== Saccharomyces cerevisiae HSP150, Cell wall mannoprotein HSP150 ==

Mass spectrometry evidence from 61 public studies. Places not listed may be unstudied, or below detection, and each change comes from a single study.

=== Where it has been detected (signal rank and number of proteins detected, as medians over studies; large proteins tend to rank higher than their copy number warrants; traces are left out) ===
- cultured cells	no. 720 of 3500 (54 studies, middle half 440 to 1400)
- colonies	no. 650 of 2500 (1 study)

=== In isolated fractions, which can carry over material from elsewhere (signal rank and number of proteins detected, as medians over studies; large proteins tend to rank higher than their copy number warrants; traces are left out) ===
- cultured cells, vacuoles	no. 360 of 2000 (1 study)
- cultured cells, mitochondria	no. 820 of 4100 (1 study)

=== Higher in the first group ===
- 37 °C for 30 min vs 25 °C, in soluble fraction of Saccharomyces cerevisiae cultures: 2.4x (n=6)
- 42 °C for 30 min vs 25 °C, in soluble fraction of Saccharomyces cerevisiae cultures: 2.3x (n=6)
- heat stress 37 °C for 30 min vs 25 °C, both with bortezomib, in Saccharomyces cerevisiae cells in culture, treated with bortezomib: 2.7x (n=3)
- Q97-GFP vs Q25-GFP expression for 4.5 h in GAL-Mia40 cells, in NP-40-soluble fraction of Saccharomyces cerevisiae cells: 1.8x (n=3)
- 42 °C for 60 min vs 25 °C, Hsf1-depleted Msn2/4-deleted cells, in Saccharomyces cerevisiae cells: 6.1x (n=3)
- 37 °C for 60 min vs 25 °C, Hsf1-depleted Msn2/4-deleted cells, in Saccharomyces cerevisiae cells: 5.4x (n=3)
- Hsf1 depletion with Msn2/Msn4 deletion vs wild type, at 37 °C for 60 min, in Saccharomyces cerevisiae cells: 10x (n=2)
- Hsf1 depletion with Msn2/Msn4 deletion vs wild type, at 42 °C for 60 min, in Saccharomyces cerevisiae cells: 4.6x (n=3); this study has 3 more such comparisons
- prior heat shock vs no heat shock, 1 h glucose starvation, in haploid Saccharomyces cerevisiae cells grown in SCD medium: 2x (n=4)
- vps1 deletion vs wild type, in vacuoles isolated from Saccharomyces cerevisiae cells: 2.9x (n=3)

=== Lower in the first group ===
- tunicamycin (4 h) vs untreated, in wild-type Saccharomyces cerevisiae cells grown in SCD medium: 3x (n=4)
- 37 °C for 30 min then recovery at 25 °C vs 25 °C, in soluble fraction of Saccharomyces cerevisiae cultures: 1.9x (n=3)
- 46 °C for 30 min vs 25 °C, in soluble fraction of Saccharomyces cerevisiae cultures: 3.3x (n=3)
- Zeocin vs untreated, in wild-type cells, in chromatin fraction of alpha-factor G1-arrested Saccharomyces cerevisiae cells: 2x (n=3)
- ethanol vs glucose as carbon source, wild type, in Saccharomyces cerevisiae cells: quantified only in WT glucose (n=4)